**Glucosylceramides in ATP13A2 knockout versus wild-type human HAP1 cells**

Untreated ATP13A2 knockout HAP1 cells were compared with the parental wild-type line using a targeted LC-MS/MS panel for glycosphingolipids. ATP13A2 pumps polyamines out of endolysosomes. Its loss leads to lysosomal polyamine build-up, which has been proposed to impair β-glucocerebrosidase, the enzyme that breaks down glucosylceramide and glucosylsphingosine.

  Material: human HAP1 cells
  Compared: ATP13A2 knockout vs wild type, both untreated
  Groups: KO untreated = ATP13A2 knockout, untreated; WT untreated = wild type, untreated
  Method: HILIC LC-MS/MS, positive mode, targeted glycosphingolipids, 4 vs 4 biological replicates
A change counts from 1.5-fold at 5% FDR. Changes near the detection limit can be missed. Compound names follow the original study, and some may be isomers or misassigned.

Of 15 compounds compared, none was higher and 7 lower in “KO untreated” than in “WT untreated”.

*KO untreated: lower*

| Molecule | Factor |
| --- | --- |
| GlcCer 18:1;O2/24:0 | 2.2x |
| GlcCer 18:1;O2/22:1 | 2.1x |
| GlcCer 18:1;O2/22:0 | 2.1x |
| GlcCer 18:1;O2/24:1 | 2x |
| GlcCer 18:2;O2/22:0 | 1.9x |
| GlcCer 18:1;O2/20:0 | 1.8x |
| GlcCer 18:1;O2/18:0 | 1.5x |

The lower species are all glucosylceramides across a range of acyl chain lengths, a coherent shift in one lipid class. Glucosylsphingosine did not pass the test for change. The knockout is a single CRISPR clone, so some difference could reflect clonal variation rather than loss of ATP13A2.